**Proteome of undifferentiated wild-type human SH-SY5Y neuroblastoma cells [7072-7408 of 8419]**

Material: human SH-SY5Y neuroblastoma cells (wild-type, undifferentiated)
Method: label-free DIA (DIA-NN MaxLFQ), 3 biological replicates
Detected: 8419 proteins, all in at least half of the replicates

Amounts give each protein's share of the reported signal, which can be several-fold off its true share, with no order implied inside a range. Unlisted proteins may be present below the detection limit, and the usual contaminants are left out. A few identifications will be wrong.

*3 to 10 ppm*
ABAT
ABRAXAS1
ADCK1
ADCY9
AKTIP
ALG14
ALMS1
ALPK2
AMMECR1
AMOTL1
ANKRD26
APC
AREL1
ARHGAP21
ARHGEF10L
ARID4A
ARNT2
ARSD
ARSJ
ARV1
ASB3
ASH1L
ASNSD1
ATAD5
ATRIP
ATXN1L
ATXN7
B4GALNT1
BACH1
BCLAF3
BICRA
BLTP3A
BNC2
BORCS5
BORCS7
C15orf61
C2CD3
CA12
CADM4
CBLB
CC2D2A
CCND3
CDK10
CELSR2
CENPH
CENPN
CENPO
CEP112
CEP95
CFAP418
CLASRP
CLCN5
CLCN6
CLK2
CMC4
CMPK2
CNNM2
COMMD9
COX18
COX19
CSNK1G3
CSRP3
DAPK1
DCP2
DENND11
DGAT1
DGKE
DGKQ
DIRAS1
DKK1
DNAL1
DPH6
DTWD1
DYNC1I1
EDEM1
EFCAB14
EFEMP2
EFR3A
EGFL7
EIF2AK1
EIF5A2
ELK1
ELP5
ENKD1
ENTR1
EPB41L5
ETNK2
ETV3
FAM111B
FAM204A
FANCG
FASTK
FASTKD1
FBXW5
FIZ1
FLVCR1
FOXJ2
GANC
GDPGP1
GFER
GFOD1
GFOD2
GFPT2
GFRA1
GINS3
GKAP1
GM2A
GNAZ
GNB5
GNPTAB
GON4L
GPRASP1
HDDC3
HLA-C
HSCB
HSPA12A
HYAL2
IFITM3
IFNGR1
IFT57
ING4
INPP5B
ITPRIPL2
KBTBD6
KCTD20
KDM8
KIAA0586
KIF18A
KIF26B
KIF5A
KIFC3
KLHDC10
KLHL20
KLHL25
LACC1
LLGL2
LRRC28
LRRC4B
LSM8
LYPD6
MAN2C1
MANSC1
MAP3K6
MAST4
MBNL1
MBOAT1
MDP1
MED12L
MEGF8
MEGF9
MEIS2
METTL21A
MFSD6
MFSD8
MIA2
MOSPD3
MRS2
MSL1
MSL3
MTRF1
MYBL1
MYBL2
MYCBP
N4BP2L2
NAAA
NARF
NBR1
NDST2
NDUFAB1
NDUFAF6
NEBL
NEFH
NELL2
NPR2
NRGN
NT5C1A
NTHL1
NUCB1
NUDT14
NUDT6
NUDT8
NYNRIN
ORC1
OSBPL7
OSMR
OTULINL
PACSIN2
PAG1
PAN3
PANK2
PANK3
PARP12
PCBP3
PCYT1B
PDCD7
PDE4B
PDRG1
PDZD11
PER1
PEX19
PGBD3
PGGHG
PIGA
PIGW
PIK3C2B
PLCB4
PLEKHG5
PLEKHH3
PLXNB1
PNMA8B
POLR1H
POLR2J
PPFIA3
PPP1R12B
PPP2R3A
PREX1
PRR14L
PRUNE2
PTCD2
PTGIS
PTOV1
PTPN3
RAB39B
RAD51B
RAMAC
RAPGEF5
RBM47
REM1
RGL1
RLF
RMND5B
RNF121
RNF150
RNF170
RNF216
RTN1
RXRA
SAMTOR
SCARA3
SDCCAG8
SECISBP2
SEMA3D
SEMA4G
SENP5
SESN2
SGCE
SGMS1
SIAH1
SIX1
SLC1A3
SLC25A33
SLC25A36
SLC25A38
SLC35C1
SLC38A9
SLC41A3
SLC44A5
SLC66A3
SLC7A6
SLC8A1
SNAP25
SNCA
SNX13
SNX16
SORBS2
SPOP
SPRED1
SREBF2
SRGAP1
SRGAP3
SRXN1
ST6GAL2
ST6GALNAC4
STIMATE
STK11
STMN3
STS
SYNGR1
TAF10
TAF1B
TBC1D7
TCTN3
TGFBR1
THTPA
TM2D3
TMCO3
TMCO6
TMEM94
TOPORS
TRIM14
TRIM44
TRMT10A
TRO
TRPC4AP
TSPAN5
TTC8
TTYH2
TXNIP
TXNRD3
UBN2
UBTD2
ULK1
UQCC3
USP20
VRK3
WHR1
WNK3
XRCC3
YIPF2
YJU2B
ZBED5
ZBTB1
ZBTB12
ZC3H6
ZDHHC14
ZDHHC2
ZFAND3
ZFHX3
ZFYVE26
ZHX2
ZMIZ2
ZNF146
ZNF219
ZNF280D
ZNF358
ZNF407
ZNF410
ZNF507
ZNF580
ZNF597
ZNF627
ZNF669
ZNF691
ZNF771
ZRANB3
ZSCAN18
ZSCAN21